== Gallus gallus TPR_REGION domain-containing protein (TOMM70) [F1NNH9] ==

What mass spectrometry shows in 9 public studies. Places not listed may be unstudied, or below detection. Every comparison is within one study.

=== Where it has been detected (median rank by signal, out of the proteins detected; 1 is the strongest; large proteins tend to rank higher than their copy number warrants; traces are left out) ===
  midbrain — no. 460 of 5800 (1 study)
  chondrogenic micromass culture — no. 660 of 5900 (1 study)
  DT40 cells — no. 640 of 5100 (2 studies, 600 to 690)
  liver — no. 680 of 5300 (1 study)
  brain — no. 920 of 6300 (1 study)
  embryonic fibroblasts — no. 940 of 2300 (1 study)
  bursa of Fabricius (Gallus gallus with Reticuloendotheliosis virus) — no. 2800 of 5600 (1 study)

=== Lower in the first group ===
  day 15 vs day 1 of chondrogenic culture, in chondrogenic micromass cultures from chicken embryonic limb bud chondroprogenitor cells: 3.3-fold (n=3)
  day 6 vs day 1 of chondrogenic culture, in chondrogenic micromass cultures from chicken embryonic limb bud chondroprogenitor cells: 3.7-fold (n=3)

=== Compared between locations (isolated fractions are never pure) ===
  migrasomes (collagen) vs cell body, in Gallus gallus embryo cells: 2.9-fold lower (n=3)
  migrasomes (trypsin) vs cell body, in Gallus gallus embryo cells: 3-fold lower (n=2)